# Candida albicans D-arabinitol 2-dehydrogenase [ribulose-forming] (ARD)

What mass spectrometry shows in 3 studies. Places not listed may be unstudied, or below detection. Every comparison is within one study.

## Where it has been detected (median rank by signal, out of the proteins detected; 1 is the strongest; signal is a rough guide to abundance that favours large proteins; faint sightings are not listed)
cultured cells — no. 780 of 3800 (2 studies, 640 to 920)
bone marrow-derived macrophages (Mus musculus with Candida albicans) — no. 1900 of 9300 (1 study)

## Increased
YNB-NAG vs YNB minimal medium — Candida albicans SC5314 cells — 2-fold (n=4)
Spider medium vs YNB minimal medium — Candida albicans SC5314 cells — 4.7-fold (n=4)